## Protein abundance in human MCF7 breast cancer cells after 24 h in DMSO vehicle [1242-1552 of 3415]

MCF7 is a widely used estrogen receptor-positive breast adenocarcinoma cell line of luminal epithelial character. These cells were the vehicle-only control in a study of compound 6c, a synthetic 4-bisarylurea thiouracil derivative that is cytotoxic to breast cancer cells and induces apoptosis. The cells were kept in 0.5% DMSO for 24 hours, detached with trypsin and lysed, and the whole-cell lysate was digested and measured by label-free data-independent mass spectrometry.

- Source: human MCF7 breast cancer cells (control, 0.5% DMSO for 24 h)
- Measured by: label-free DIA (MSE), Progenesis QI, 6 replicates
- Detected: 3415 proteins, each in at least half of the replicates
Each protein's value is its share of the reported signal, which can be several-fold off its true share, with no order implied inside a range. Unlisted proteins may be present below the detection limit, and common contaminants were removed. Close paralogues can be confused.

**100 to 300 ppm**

- ABCC10
- ABCC8
- ACAA2
- ACADM
- ACAT1
- ACOT7
- ACOT8
- ADAMTSL3
- ADCY6
- AFG2A
- AKAP8L
- ANO8
- AP2S1
- API5
- APOL6
- ARL8B/ARL8A
- ATP1A2
- ATP2B2
- ATP6V0D1
- ATP6V1B2
- BAG6
- CABIN1
- CACNA2D3
- CD276
- CDKL1
- CFAP58
- CHD3
- CIITA
- CKAP5
- COPS2
- CPS1
- CRKL
- CROCC2
- CTSA
- CYP1B1
- DDX42
- DDX6
- DENR
- DGKB
- DNAJA2
- DNPEP
- DOCK6
- DTYMK
- EHD3
- EIF1B
- EIF2B1
- EIF3H
- EIF4G2
- EIF4H
- ELAVL1
- EMC1
- EPS15L1
- EPS8L2
- ERBB2
- ERGIC3
- F7
- FAM114A1
- FAM120A
- FLT3
- FMO4
- FYCO1
- GAN
- GEMIN5
- GEN1
- GFRA1
- GFUS
- GOLGB1
- GOLPH3L
- GRIP2
- GRIPAP1
- GSTZ1
- H3-7
- HCFC1
- HEATR1
- HEATR4
- HEXB
- HIP1
- HSD17B12
- HSP90AA4P
- HTATSF1
- INPP5D
- IPO7
- ISOC2
- ISYNA1
- ITGB4
- KATNIP
- KCNJ3
- KDM3B
- KIF13B
- KIF20B
- KIF5C
- LAMA3
- LARP1
- LARP4
- LARP4B
- LILRA1
- LMNB2
- LMO7
- LRRCC1
- LSM14A
- LSR
- LUZP1
- MACROH2A2
- MAD1L1
- MAP7D1
- MAPRE1/MAPRE3
- MEIOC
- MOCS1
- MPDZ
- MSH6
- MTMR6
- MYBBP1A
- MYO1A
- MYO1D
- NAP1L1
- NAT10
- NCKAP1
- NIPSNAP3A
- NPHP4
- NUP155
- NUP210
- NWD1
- PABPC5
- PACSIN3
- PAFAH1B1
- PALB2
- PCDHGC3
- PDLIM5
- PFDN6
- PGLS
- PHIP
- PODXL
- POLA2
- POLD1
- POR
- PPL
- PPP2R5E
- PPP5C
- PRPF40A
- PRPF6
- PRPSAP1
- PSMC5
- PSMD13
- PSMD8
- PUS1
- RAB39B
- RAB5B
- RASA2
- RAVER1
- RBM14
- RCN2
- RFC3
- RHOT2
- RIDA
- RNF114
- RPA1
- RRBP1
- SALL4
- SCD
- SEC23IP
- SEC24C
- SEMA3D
- SEPTIN11
- SF3A2
- SF3B5
- SH3BGRL3
- SLC44A2
- SMS
- SPPL2B
- SRP19
- SRPRA
- SRPRB
- TAF15
- TAF3
- TCF7
- THRAP3
- TICRR
- TLL2
- TMEM214
- TOMM70
- TOP2A
- TOP2B
- TRIM34
- TTBK2
- UBA52
- UBAP2L
- UBE2E1/UBE2E3/UBE2E2
- ULK4
- UMPS
- UNC45A
- USP15
- USP39
- VASP
- VIP
- VPS45
- WASHC4
- WDR12
- WDR7
- YARS2
- ZER1
- ZNF185
- ZNF343
- ZNF7
- ZNF770
- ZNF789
- ZNF808
- ZNRD2
- ZUP1

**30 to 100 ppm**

- ADPRS
- AHI1
- AK1
- AKAP13
- ANKRD12
- AP3B1
- ARHGAP32
- ARHGEF5/ARHGEF35
- ARID4B
- ASAH2/ASAH2B
- ATAD2
- ATP6V1C1
- BCR
- CAT
- CBLB
- CD44
- CD9
- CEP162
- CLIC4/CLIC6
- CMBL
- CNDP1
- DENND4C
- DPYSL3
- DRG2
- EIF2A
- EIF3M
- EIF4E
- ERBIN
- ERLIN2
- FAM20C
- FBXO9
- FLT4
- FXR2
- GATAD2A
- GCC2
- GNAQ
- GOT1
- GRHPR
- GRIK1
- HDAC2
- HIP1R
- JAKMIP3
- KLHL6
- MAST2
- MCCC1
- MESD
- MPDU1
- MPRIP
- MPST
- MREG
- MRGBP
- MROH2A
- MRPL12
- NDUFB4
- NDUFS1
- NDUFS8
- NEBL
- NEK10
- NRDE2
- NUDCD2
- PARP10
- PCYT1A
- PDLIM7
- PHKA2
- PHLPP1
- PIGR
- PIK3R6
- PIR
- PLS1
- POP1
- PQBP1
- PRRC2C
- PRXL2A
- PSME4
- PTPRB
- RAB34
- RANBP17
- RANGAP1
- RCC2
- RRP12
- SETX
- SF3A3
- SH3KBP1
- SLITRK2
- SNX4
- SRRT
- STK39
- STX16
- TAF1L
- TET3
- TIMM13
- TIMP3
- TMEM126A
- TMEM167A
- TMEM68
- TNC
- TRPC1
- USP6
- VIRMA
- WDR18
- WFS1
- ZNF24
- ZNF675